# Saccharomyces cerevisiae PUS7 (Multisubstrate pseudouridine synthase 7)

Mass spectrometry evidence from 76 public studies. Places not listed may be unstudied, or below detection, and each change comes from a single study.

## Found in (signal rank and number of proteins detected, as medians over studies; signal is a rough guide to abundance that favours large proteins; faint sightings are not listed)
cultured cells; #930 of 3300 (69 studies, middle half 660 to 1400)
meiotic cells; #1600 of 2600 (1 study)
colonies; #1600 of 2500 (1 study)

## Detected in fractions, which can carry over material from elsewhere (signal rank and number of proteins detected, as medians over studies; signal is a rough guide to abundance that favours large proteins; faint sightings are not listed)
cultured cells, soluble fraction; #530 of 2700 (2 studies, 430 to 620)
cultured cells, cytosol; #760 of 2600 (1 study)
cultured cells, chromatin; #1200 of 4300 (2 studies, 960 to 1400)

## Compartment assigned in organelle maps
nucleus; yeast cells

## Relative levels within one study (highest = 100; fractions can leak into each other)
fractions of cultured cells: whole 100, crude membranes 15, ER membranes, Rtn1 immunoisolation 12, carbonate-washed membranes 9
fractions of cultured cells: cytosol 100, 1,000 g pellet 65, 3,000 g pellet 58, 6,000 g pellet 39, down to 78,000 g pellet 29

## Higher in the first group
nitrogen limitation (C/N 50) vs carbon limitation — Saccharomyces cerevisiae chemostat cultures at dilution rate 0.2 per hour — 1.5× (n=2)
2 h recovery vs YPE growth, wild type — Saccharomyces cerevisiae cells — 1.6× (n=3)

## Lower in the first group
NatB catalytic subunit (naa20) knockout vs wild type, both in synthetic complete medium at 30 °C — BY4741 yeast cells — 2.3× (n=4)
ethanol vs glucose as carbon source, wild type — Saccharomyces cerevisiae cells — 1.8× (n=4)

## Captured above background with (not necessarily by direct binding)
Pab1-TAP pull-down vs total extract — TAP-tag purifications from Saccharomyces cerevisiae cells vs total protein extract of Saccharomyces cerevisiae cells — 39× (n=3)
Prp43-TAP pull-down vs untagged control pull-down — TAP pull-downs from Saccharomyces cerevisiae BY4741 cells grown in YPD — quantified only in Prp43-TAP (n=4)
FLAG-tagged Jlp2 pull-down vs HA-tagged Jlp2 control — anti-FLAG pull-downs from Saccharomyces cerevisiae cells — 11× (n=4)

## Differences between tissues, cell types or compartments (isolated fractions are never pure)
Elo3-isolated ER membranes vs whole cell lysate — Saccharomyces cerevisiae cells expressing Elo3 bait grown in SCD complete medium — 4.3× lower (n=3)
Rtn1-isolated ER membranes vs whole cell lysate — Saccharomyces cerevisiae cells expressing Rtn1 bait grown in SCD complete medium — 7.3× lower (n=3)